**Proteins in small extracellular vesicles isolated by ultracentrifugation from human non-small cell lung cancer surgical tissue (1 to 305 of 1830)**

Lung tissue removed during surgery for non-small cell lung cancer was cut up and enzymatically digested. The released material was cleared of cells, debris and large vesicles by stepwise centrifugation and 0.2 µm filtration. Small extracellular vesicles were then pelleted by ultracentrifugation at 100,000 × g. Vesicles released from tissue carry proteins from the many cell types present, so they reflect the tumour microenvironment as well as the cancer cells.

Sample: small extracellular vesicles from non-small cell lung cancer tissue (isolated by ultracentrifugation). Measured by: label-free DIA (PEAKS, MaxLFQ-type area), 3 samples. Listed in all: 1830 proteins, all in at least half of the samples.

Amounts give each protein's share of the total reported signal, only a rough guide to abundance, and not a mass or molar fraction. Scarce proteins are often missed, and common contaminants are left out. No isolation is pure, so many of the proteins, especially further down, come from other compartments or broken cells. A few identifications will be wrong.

Histone H4 (H4C1): 7.6%, detected in 2 of 3, usual location: nucleus and chromosome; Retinoic acid-induced protein 3 (GPRC5A): 2.9%, usual location: cell membrane and cytoplasmic vesicle membrane; Annexin A2 (ANXA2): 2.5%; Amine oxidase (AOC3): 1.7%; Serum amyloid P-component (APCS): 1.6%, usual location: secreted; Caveolin-1 (CAV1): 1.4%, usual location: Golgi and cell membrane; Epoxide hydrolase 1 (EPHX1): 1.4%, usual location: microsome membrane and endoplasmic reticulum; Vitronectin (VTN): 1.2%, usual location: secreted and extracellular space; Fibrillin-1 (FBN1): 0.89%, usual location: secreted and extracellular space; HLA class II histocompatibility antigen, DR alpha chain (HLA-DRA): 0.89%, usual location: cell membrane and endoplasmic reticulum; Epithelial membrane protein 2 (EMP2): 0.8%, usual location: Golgi and cell membrane; Leukocyte surface antigen CD47 (CD47): 0.57%, usual location: cell membrane; Collagen alpha-2(VI) chain (COL6A2): 0.56%, usual location: secreted and extracellular space; Surfactant protein C (SFTPC): 0.54%, usual location: secreted and extracellular space; Amine oxidase [copper-containing] 2 (AOC2): 0.52%, usual location: cell membrane and cytoplasm; Beta-2-microglobulin (B2M): 0.5%; Albumin (ALB): 0.49%; Microfibrillar-associated protein 2 (MFAP2): 0.49%, usual location: secreted and extracellular space; Alpha-2-macroglobulin (A2M): 0.48%, usual location: secreted; Ferritin (FTL): 0.47%; Annexin (ANXA4): 0.47%.
Metalloproteinase inhibitor 3 (TIMP3): 0.47%, usual location: secreted and extracellular space; Vesicular integral-membrane protein VIP36 (LMAN2): 0.44%, usual location: endoplasmic reticulum and Golgi; Protein S100-A10 (S100A10): 0.43%; Caveolae-associated protein 1 (CAVIN1): 0.42%, usual location: membrane and caveola; Sushi domain-containing protein 2 (SUSD2): 0.41%, usual location: cell membrane; Sodium/potassium-transporting ATPase subunit alpha-3 (ATP1A3): 0.41%, usual location: cell membrane; Ferritin (FTH1): 0.4%; Laminin subunit beta-2 (LAMB2): 0.39%, usual location: secreted and extracellular space; Transmembrane p24 trafficking protein 2 (TMED2): 0.38%; Protein ERGIC-53 (LMAN1): 0.38%, usual location: endoplasmic reticulum and Golgi; EH domain-containing protein 2 (EHD2): 0.38%, usual location: cell membrane and membrane; Intercellular adhesion molecule 1 (ICAM1): 0.38%, usual location: membrane; Protein MAL2 (MAL2): 0.38%, usual location: cell membrane and apical cell membrane; Collagen alpha-1(VI) chain (COL6A1): 0.37%, usual location: secreted and extracellular space; Caveolin-3 (CAV3): 0.37%, usual location: Golgi and cell membrane; Integrin beta (ITGB1): 0.37%; Major vault protein (MVP): 0.37%; G protein subunit beta 1 (GNB1): 0.36%; Reticulon-3 (RTN3): 0.36%, usual location: endoplasmic reticulum and Golgi; Immunoglobulin heavy constant mu (IGHM): 0.36%, usual location: secreted and cell membrane; Annexin A5 (ANXA5): 0.35%.
Putative synaptogyrin-2 like protein (A8MWL6): 0.34%, usual location: membrane; Sodium/potassium-transporting ATPase subunit alpha (ATP1A2): 0.34%; Prenylcysteine oxidase 1 (PCYOX1): 0.34%, usual location: lysosome; Methyltransferase type 11 domain-containing protein (A0A8Q3SIA8): 0.34%; Thiol methyltransferase 1A (TMT1A): 0.34%; Calnexin (CANX): 0.33%; Napsin-A (NAPSA): 0.32%; CD81 antigen (CD81): 0.31%; Tetraspanin (CD151): 0.31%; CD9 antigen (CD9): 0.31%; Guanine nucleotide-binding protein G(I)/G(S)/G(O) subunit gamma-12 (GNG12): 0.31%, usual location: cell membrane; Stomatin-like protein 3 (STOML3): 0.3%, usual location: cell membrane; CD63 molecule (CD63): 0.3%; Surfeit locus protein 4 (SURF4): 0.3%, usual location: endoplasmic reticulum and Golgi; Guanine nucleotide-binding protein G(i) subunit alpha-2 (GNAI2): 0.3%, usual location: cytoplasm and cytoskeleton; Stomatin (STOM): 0.29%, usual location: cell membrane and cytoplasm; Immunoglobulin kappa constant (IGKC): 0.28%, usual location: secreted and cell membrane; Microsomal glutathione S-transferase 1 (MGST1): 0.27%; Integrin alpha-3 (ITGA3): 0.27%, usual location: cell membrane and cell projection; Dolichyl-diphosphooligosaccharide--protein glycosyltransferase subunit 1 (RPN1): 0.27%, usual location: endoplasmic reticulum and melanosome; Reticulon-4 (RTN4): 0.26%, usual location: endoplasmic reticulum and cell membrane.
Ubiquitin C (UBC): 0.25%, detected in 2 of 3; Ubiquitin-ribosomal protein eS31 fusion protein (RPS27A): 0.25%, detected in 2 of 3; Adipocyte plasma membrane-associated protein (APMAP): 0.25%, usual location: membrane; Ubiquitin B (UBB): 0.25%, detected in 2 of 3; Ubiquitin A-52 residue ribosomal protein fusion product 1 (UBA52): 0.25%, detected in 2 of 3; Protein S100 (S100A6): 0.24%; Arachidonate 5-lipoxygenase-activating protein (ALOX5AP): 0.24%; Complement component C9 (C9): 0.24%; CD59 glycoprotein (CD59): 0.22%, usual location: cell membrane and secreted; HLA class II histocompatibility antigen, DQ alpha 1 chain (HLA-DQA1): 0.22%, usual location: cell membrane and endoplasmic reticulum; Dolichyl-diphosphooligosaccharide--protein glycosyltransferase subunit DAD1 (DAD1): 0.21%, usual location: endoplasmic reticulum; Cathepsin D (CTSD): 0.21%; HLA class II histocompatibility antigen, DRB1 beta chain (HLA-DRB1): 0.21%, usual location: cell membrane and endoplasmic reticulum; Laminin subunit alpha-5 (LAMA5): 0.21%, usual location: secreted and extracellular space; Immunoglobulin heavy constant gamma 1 (IGHG1): 0.21%, usual location: secreted and cell membrane; PRA1 family protein (ARL6IP5): 0.21%; Synaptophysin like 1 (SYPL1): 0.21%; Laminin subunit alpha-3 (LAMA3): 0.21%; Transmembrane emp24 domain-containing protein 9 (TMED9): 0.2%, usual location: endoplasmic reticulum and Golgi; Basement membrane-specific heparan sulfate proteoglycan core protein (HSPG2): 0.2%, usual location: secreted and extracellular space; Cathepsin D (A0A1B0GU92): 0.2%.
SEC61 translocon subunit alpha 1 (SEC61A1): 0.2%; Synaptogyrin 2 (SYNGR2): 0.2%; G protein subunit beta 2 (GNB2): 0.2%; Voltage-gated monoatomic cation channel TMEM109 (TMEM109): 0.2%, usual location: nucleus and endoplasmic reticulum; ATPase Na+/K+ transporting subunit alpha 1 (ATP1A1): 0.2%; Annexin A1 (ANXA1): 0.2%, usual location: nucleus and cytoplasm; Protein disulfide-isomerase A3 (PDIA3): 0.19%, usual location: endoplasmic reticulum and melanosome; Transmembrane p24 trafficking protein 10 (TMED10): 0.19%; Laminin subunit gamma-1 (LAMC1): 0.19%, usual location: secreted and extracellular space; Thy-1 membrane glycoprotein (THY1): 0.19%; Transmembrane protein 205 (TMEM205): 0.18%; Annexin A11 (ANXA11): 0.18%, usual location: cytoplasm and melanosome; Histone H3-7 (H3-7): 0.18%, detected in 2 of 3, usual location: nucleus and chromosome; Galectin-1 (LGALS1): 0.18%, usual location: secreted and extracellular space; Nidogen-1 (NID1): 0.18%, usual location: secreted and extracellular space; Dolichyl-diphosphooligosaccharide--protein glycosyltransferase 48 kDa subunit (DDOST): 0.17%, usual location: endoplasmic reticulum; Collagen type IV alpha 2 chain (COL4A2): 0.17%; Protein-glutamine gamma-glutamyltransferase 2 (TGM2): 0.17%, usual location: cytoplasm and cytosol; Lysosome-associated membrane glycoprotein 1 (LAMP1): 0.16%, usual location: lysosome and endosome membrane; Transmembrane 9 superfamily member 3 (TM9SF3): 0.16%, usual location: membrane; CD44 antigen (CD44): 0.16%.
SEC61 translocon subunit alpha 2 (SEC61A2): 0.16%; Endoplasmic reticulum chaperone BIP (HSPA5): 0.16%; Beta-2-glycoprotein 1 (APOH): 0.16%, usual location: secreted; Scavenger receptor class B member 2 (SCARB2): 0.16%; Junctional adhesion molecule A (F11R): 0.16%, usual location: cell junction and tight junction; Pulmonary surfactant-associated protein B (SFTPB): 0.15%, usual location: secreted and extracellular space; Caveolin-2 (CAV2): 0.15%, usual location: nucleus and cytoplasm; Translocon-associated protein subunit alpha (SSR1): 0.15%; Clusterin (CLU): 0.15%, usual location: secreted and cytoplasm; Fibronectin (FN1): 0.15%, usual location: secreted and extracellular space; Uncharacterized protein (A0A1B0GVF1): 0.15%; Collagen type IV alpha 1 chain (COL4A1): 0.15%; Actin, cytoplasmic 1 (ACTB): 0.15%, usual location: cytoplasm and cytoskeleton; Myoferlin (MYOF): 0.14%, usual location: cell membrane and nucleus; Complement decay-accelerating factor (CD55): 0.14%; ATPase Na+/K+ transporting subunit alpha 4 (ATP1A4): 0.14%; Phospholipid-transporting ATPase ABCA3 (ABCA3): 0.14%, usual location: endosome and multivesicular body membrane; Transmembrane protein 43 (TMEM43): 0.14%, usual location: endoplasmic reticulum and nucleus; Zinc finger C3H1 domain-containing protein (ZFC3H1): 0.14%, usual location: nucleus; Sodium/potassium-transporting ATPase subunit beta (ATP1B1): 0.14%; Transmembrane glycoprotein NMB (GPNMB): 0.14%, usual location: cell membrane and melanosome membrane.
HLA class II histocompatibility antigen, DQ beta 1 chain (HLA-DQB1): 0.13%, usual location: cell membrane and endoplasmic reticulum; Junction plakoglobin (JUP): 0.13%, usual location: cell junction and adherens junction; Microfibril-associated glycoprotein 4 (MFAP4): 0.13%, usual location: secreted and extracellular space; ceramidase (ASAH1): 0.13%, detected in 2 of 3; Transmembrane 9 superfamily member 2 (TM9SF2): 0.13%, usual location: endosome membrane and Golgi; Small ribosomal subunit protein uS5 (RPS2): 0.13%; Endoplasmic reticulum-Golgi intermediate compartment protein 1 (ERGIC1): 0.13%, usual location: endoplasmic reticulum and Golgi; Cytochrome b5 reductase 3 (CYB5R3): 0.13%; ER lumen protein-retaining receptor 1 (KDELR1): 0.13%, usual location: Golgi and cytoplasmic vesicle; Choline transporter-like protein 2 (SLC44A2): 0.13%, detected in 2 of 3, usual location: cell membrane and mitochondrion; Neuroplastin (NPTN): 0.13%, usual location: cell membrane and postsynaptic density; Nucleobindin-1 (NUCB1): 0.12%; Protein S100-A11 (S100A11): 0.12%, usual location: cytoplasm and nucleus; Immunoglobulin heavy constant alpha 1 (IGHA1): 0.12%, usual location: secreted and cell membrane; Protein kish-A (TMEM167A): 0.12%, usual location: Golgi; Basal cell adhesion molecule (BCAM): 0.12%, usual location: cell membrane; Guanine nucleotide-binding protein G(I)/G(S)/G(O) subunit gamma-5 (GNG5): 0.12%, usual location: cell membrane; Moesin (MSN): 0.12%, usual location: cell membrane and cytoplasm; Transmembrane emp24 domain-containing protein 7 (TMED7): 0.12%, usual location: endoplasmic reticulum and Golgi; EF-hand calcium-binding domain-containing protein 11 (CALM3): 0.12%; Signal peptidase complex subunit 3 (SPCS3): 0.12%, usual location: endoplasmic reticulum.
Very-long-chain enoyl-CoA reductase (TECR): 0.12%, usual location: endoplasmic reticulum; Unconventional myosin-Ic (MYO1C): 0.12%, usual location: cytoplasm and nucleus; Calmodulin 1 (CALM1): 0.11%; Caveolae-associated protein 2 (CAVIN2): 0.11%, usual location: cytoplasm and cytosol; Agrin (AGRN): 0.11%, usual location: secreted and extracellular space; Immunoglobulin lambda constant 7 (IGLC7): 0.11%, usual location: secreted and cell membrane; Stimulator of interferon genes protein (STING1): 0.11%; Cytochrome b5 type B (CYB5B): 0.11%; Lysosome-associated membrane glycoprotein 3 (LAMP3): 0.11%, usual location: cell surface and lysosome; Tapasin (TAPBP): 0.11%; glyceraldehyde-3-phosphate dehydrogenase (phosphorylating) (GAPDH): 0.11%, detected in 2 of 3; Transmembrane emp24 domain-containing protein 4 (TMED4): 0.11%, usual location: endoplasmic reticulum; Tetraspanin-8 (TSPAN8): 0.11%, usual location: cell membrane; Proteolipid protein 2 (PLP2): 0.11%, usual location: membrane; Mannose-P-dolichol utilization defect 1 (MPDU1): 0.11%; Ras-related protein R-Ras (RRAS): 0.11%, usual location: cell membrane; Aldehyde dehydrogenase family 3 member A2 (ALDH3A2): 0.1%; Myeloid associated differentiation marker (MYADM): 0.1%; Cation-dependent mannose-6-phosphate receptor (M6PR): 0.1%, usual location: lysosome; Plasma membrane ascorbate-dependent reductase CYBRD1 (CYBRD1): 0.1%, usual location: cell membrane and apical cell membrane; Collagen alpha-6(VI) chain (COL6A6): 0.1%, usual location: secreted and extracellular space.
Immunoglobulin lambda constant 2 (IGLC2): 0.1%, usual location: secreted and cell membrane; Cathepsin G (CTSG): 0.1%, usual location: cell membrane and cytoplasmic granule; Collagen type IV alpha 4 chain (COL4A4): 0.1%; Very-long-chain 3-oxoacyl-CoA reductase (HSD17B12): 0.1%, usual location: endoplasmic reticulum; Basigin (BSG): 0.099%, usual location: melanosome and cell membrane; Dehydrogenase/reductase 7 (DHRS7): 0.097%; Guanine nucleotide-binding protein G(i) subunit alpha-3 (GNAI3): 0.096%, usual location: cytoplasm and cell membrane; Tetraspanin (TSPAN9): 0.096%; Protein AMBP (AMBP): 0.095%, usual location: secreted and endoplasmic reticulum; Translocon-associated protein subunit delta (SSR4): 0.095%; Lysozyme C (LYZ): 0.094%, usual location: secreted; Lysophospholipid acyltransferase 5 (LPCAT3): 0.094%, usual location: endoplasmic reticulum; Antileukoproteinase (SLPI): 0.094%, usual location: secreted; CDP-diacylglycerol--inositol 3-phosphatidyltransferase (CDIPT): 0.093%; Annexin (ANXA3): 0.092%; Apolipoprotein E (APOE): 0.091%, usual location: secreted and extracellular space; EBP cholestenol delta-isomerase (EBP): 0.091%; Disintegrin and metalloproteinase domain-containing protein 10 (ADAM10): 0.091%, usual location: cell membrane and Golgi; Signal peptidase complex subunit 2 (SPCS2): 0.09%, usual location: endoplasmic reticulum; Guanine nucleotide-binding protein G(q) subunit alpha (GNAQ): 0.09%, usual location: cell membrane and Golgi; Trinucleotide repeat-containing gene 6B protein (TNRC6B): 0.089%, usual location: cytoplasm and p-body.
Cell division control protein 42 homolog (CDC42): 0.089%, usual location: cell membrane and cytoplasm; Transmembrane p24 trafficking protein 5 (TMED5): 0.088%; Transmembrane protein 33 (TMEM33): 0.088%; Prosaposin (PSAP): 0.088%, detected in 2 of 3, usual location: lysosome and secreted; Fibrinogen beta chain (FGB): 0.088%, usual location: secreted; Laminin subunit beta-3 (LAMB3): 0.088%, usual location: secreted and extracellular space; Myristoylated alanine-rich C-kinase substrate (MARCKS): 0.087%, usual location: cell membrane and cytoplasm; Synaptic vesicle membrane protein VAT-1 homolog (VAT1): 0.087%, usual location: cytoplasm and mitochondrion; Syntenin-1 (SDCBP): 0.086%, usual location: cell junction and focal adhesion; Endoplasmic reticulum protein 44 (ERP44): 0.086%; HLA class I histocompatibility antigen, A alpha chain (HLA-A): 0.085%, detected in 2 of 3, usual location: cell membrane and endoplasmic reticulum; Lactadherin (MFGE8): 0.085%, usual location: membrane and secreted; Tumor-associated calcium signal transducer 2 (TACSTD2): 0.084%, usual location: membrane; Advanced glycosylation end product-specific receptor (AGER): 0.083%, usual location: cell membrane and cell projection; Choline transporter-like protein (SLC44A1): 0.083%; Ras-related C3 botulinum toxin substrate 1 (RAC1): 0.083%, usual location: cell membrane and melanosome; Cytoplasmic FMR1-interacting protein (CYFIP2): 0.083%, detected in 2 of 3; Integrin beta (ITGB2): 0.083%; Histone H2A (MACROH2A1): 0.082%; Zinc transporter 7 (SLC30A7): 0.082%, usual location: Golgi and cytoplasmic vesicle; Signal peptidase complex catalytic subunit SEC11A (SEC11A): 0.082%, usual location: endoplasmic reticulum.
protein disulfide-isomerase (P4HB): 0.081%; Cytochrome b5 (CYB5A): 0.081%, usual location: endoplasmic reticulum and microsome membrane; Annexin A7 (ANXA7): 0.08%; Laminin subunit gamma-2 (LAMC2): 0.079%, usual location: secreted and extracellular space; Signal peptide peptidase (HM13): 0.079%, usual location: endoplasmic reticulum and membrane; Uncharacterized protein (V9GZ38): 0.079%; Calreticulin (CALR): 0.079%; Protein disulfide-isomerase A6 (PDIA6): 0.079%, usual location: endoplasmic reticulum and cell membrane; Mucin-1 (MUC1): 0.079%, usual location: apical cell membrane and secreted; Myeloperoxidase (MPO): 0.079%; Membrane-associated progesterone receptor component 1 (PGRMC1): 0.078%, usual location: microsome membrane and smooth endoplasmic reticulum membrane; Barrier-to-autointegration factor (BANF1): 0.078%, usual location: nucleus and chromosome; CD82 molecule (CD82): 0.078%; Large ribosomal subunit protein uL30 (RPL7): 0.077%; Folate receptor alpha (FOLR1): 0.077%, usual location: cell membrane and apical cell membrane; Dipeptidyl peptidase 4 (DPP4): 0.077%; Dolichyl-diphosphooligosaccharide--protein glycosyltransferase subunit STT3A (STT3A): 0.077%, usual location: endoplasmic reticulum; Desmoplakin (DSP): 0.077%; All-trans-retinol dehydrogenase [NAD(+)] ADH1B (ADH1B): 0.076%, usual location: cytoplasm; GLI pathogenesis related 2 (GLIPR2): 0.076%; Protein transport protein Sec61 subunit beta (SEC61B): 0.076%, usual location: endoplasmic reticulum.
Peptidyl-prolyl cis-trans isomerase (PPIB): 0.076%; Alpha-2-HS-glycoprotein (AHSG): 0.076%, detected in 2 of 3, usual location: secreted; Guanine nucleotide-binding protein subunit alpha-11 (GNA11): 0.075%, usual location: cell membrane and cytoplasm; HLA class II histocompatibility antigen, DP alpha 1 chain (HLA-DPA1): 0.075%, usual location: cell membrane and endoplasmic reticulum; Annexin A6 (ANXA6): 0.075%, usual location: cytoplasm and melanosome; Dolichyl-diphosphooligosaccharide--protein glycosyltransferase subunit 2 (RPN2): 0.074%; Uncharacterized protein (K7EIP6): 0.074%; Putative hydrolase DDAH2 (DDAH2): 0.074%, usual location: cytoplasm and mitochondrion; ADP-ribosylation factor 3 (F5H423): 0.074%; Cell adhesion molecule CEACAM6 (CEACAM6): 0.074%, usual location: cell membrane and apical cell membrane; Apolipoprotein C1 (APOC1): 0.073%; Large ribosomal subunit protein eL15 (RPL15): 0.073%, usual location: cytoplasm; ADP-ribosyl cyclase/cyclic ADP-ribose hydrolase 1 (CD38): 0.072%; Integrin alpha-V (ITGAV): 0.072%; Plasma membrane calcium-transporting ATPase 4 (ATP2B4): 0.072%, usual location: cell membrane and cell projection; Versican core protein (VCAN): 0.072%, detected in 2 of 3, usual location: secreted and extracellular space; Collagen type XIV alpha 1 chain (COL14A1): 0.071%; Endonuclease domain-containing 1 protein (ENDOD1): 0.071%, usual location: secreted; Collagen alpha-3(IV) chain (COL4A3): 0.071%, usual location: secreted and extracellular space; Thioredoxin-related transmembrane protein 1 (TMX1): 0.07%, usual location: endoplasmic reticulum and mitochondrion; Histone H2A.V (H2AZ2): 0.07%, usual location: nucleus and chromosome.
Immunoglobulin kappa variable 3-20 (IGKV3-20): 0.07%, usual location: secreted and cell membrane; Microfibril associated protein 5 (MFAP5): 0.07%; Transforming protein RhoA (RHOA): 0.07%, usual location: cell membrane and cytoplasm; Pulmonary surfactant-associated protein A2 (SFTPA2): 0.069%, usual location: secreted and extracellular space; Neuronal membrane glycoprotein M6-a (GPM6A): 0.069%; Tetraspanin-13 (TSPAN13): 0.069%, usual location: membrane; Platelet glycoprotein 4 (CD36): 0.069%, usual location: cell membrane and membrane raft; Equilibrative nucleobase transporter 1 (SLC43A3): 0.068%, usual location: basolateral cell membrane; High affinity immunoglobulin epsilon receptor subunit gamma (FCER1G): 0.068%, usual location: cell membrane; Prostaglandin F2 receptor negative regulator (PTGFRN): 0.068%, usual location: endoplasmic reticulum and Golgi; Sarcoplasmic/endoplasmic reticulum calcium ATPase 2 (ATP2A2): 0.068%, usual location: endoplasmic reticulum and sarcoplasmic reticulum membrane; Guanine nucleotide-binding protein G(I)/G(S)/G(O) subunit gamma-5B (GNG5B): 0.068%, usual location: cell membrane; ADP-ribosylation factor 3 (ARF3): 0.067%, usual location: Golgi and cytoplasm; ADP-ribosylation factor 1 (ARF1): 0.067%, usual location: Golgi and synapse; Dolichyl-diphosphooligosaccharide--protein glycosyltransferase subunit STT3B (STT3B): 0.067%; Immunoglobulin heavy constant gamma 3 (IGHG3): 0.067%, usual location: secreted and cell membrane; protein-tyrosine-phosphatase (PTPRC): 0.066%; Polypeptide N-acetylgalactosaminyltransferase 2 (GALNT2): 0.065%, usual location: Golgi and secreted; Transmembrane emp24 domain-containing protein 1 (TMED1): 0.065%, usual location: cell membrane and endoplasmic reticulum; Ras-related protein Rab-14 (RAB14): 0.065%, usual location: recycling endosome and early endosome membrane; Glucosidase 2 subunit beta (PRKCSH): 0.065%, usual location: endoplasmic reticulum.
Transforming growth factor beta induced (TGFBI): 0.065%; Integrin alpha-1 (ITGA1): 0.064%, usual location: membrane; Sushi repeat-containing protein SRPX (SRPX): 0.064%, usual location: cell surface; Ras-related protein Rab-5C (RAB5C): 0.064%, usual location: cell membrane and early endosome membrane; Leucine-rich repeat and transmembrane domain-containing protein 2 (LRTM2): 0.064%, usual location: membrane; Bone marrow stromal antigen 2 (BST2): 0.064%, usual location: Golgi and cell membrane; Dolichyl-diphosphooligosaccharide--protein glycosyltransferase subunit MAGT1 (MAGT1): 0.064%; Small ribosomal subunit protein uS4 (RPS9): 0.063%; Small ribosomal subunit protein uS3 (RPS3): 0.063%, usual location: cytoplasm and nucleus; Large ribosomal subunit protein eL6 (RPL6): 0.063%, usual location: cytoplasm and cytosol; Ergosterol biosynthetic protein 28 homolog (ERG28): 0.063%, usual location: endoplasmic reticulum; Epithelial cell adhesion molecule (EPCAM): 0.062%; Transporter 1, ATP binding cassette subfamily B member (TAP1): 0.061%; Golgi apparatus protein 1 (GLG1): 0.061%, usual location: Golgi and cytoplasm; Peroxiredoxin-1 (PRDX1): 0.061%, usual location: cytoplasm and melanosome; Malectin (MLEC): 0.061%; Glyceraldehyde-3-phosphate dehydrogenase, testis-specific (GAPDHS): 0.06%, usual location: cytoplasm; Neprilysin (MME): 0.06%; Arginase-1 (ARG1): 0.06%, usual location: cytoplasm and cytoplasmic granule; Serine protease HTRA1 (HTRA1): 0.06%, usual location: cell membrane and secreted; EH domain containing 1 (EHD1): 0.06%.
Prolow-density lipoprotein receptor-related protein 1 (LRP1): 0.06%, usual location: cell membrane and membrane; Fibrinogen gamma chain (FGG): 0.059%, usual location: secreted; Protein FAM3C (FAM3C): 0.059%, usual location: secreted and cytoplasmic vesicle; NADPH oxidase 2 (CYBB): 0.059%, usual location: cell membrane; Retinol dehydrogenase 11 (RDH11): 0.059%, usual location: endoplasmic reticulum; Fibulin-2 (FBLN2): 0.058%, usual location: secreted and extracellular space; HLA class II histocompatibility antigen, DP beta 1 chain (HLA-DPB1): 0.058%, detected in 2 of 3, usual location: cell membrane and endoplasmic reticulum; Nidogen-2 (NID2): 0.058%, usual location: secreted and extracellular space; protein-glutamine gamma-glutamyltransferase (A0A494C0J7): 0.058%; Wolframin (WFS1): 0.058%; Putative endoplasmin-like protein (HSP90B2P): 0.058%.

Lung parenchymal and vascular proteins rank high, including the caveolae components caveolin-1, CAVIN1 and EHD2, amine oxidase AOC3, GPRC5A and surfactant protein C from alveolar type II cells. Plasma proteins such as serum amyloid P, vitronectin, albumin and alpha-2-macroglobulin are prominent, and so are ER proteins such as calnexin, LMAN1/2 and epoxide hydrolase 1. These suggest that a simple ultracentrifugation pellet also collects soluble blood proteins and non-vesicular membranes. Histone H4 at the top probably reflects nuclear debris from the tissue digestion.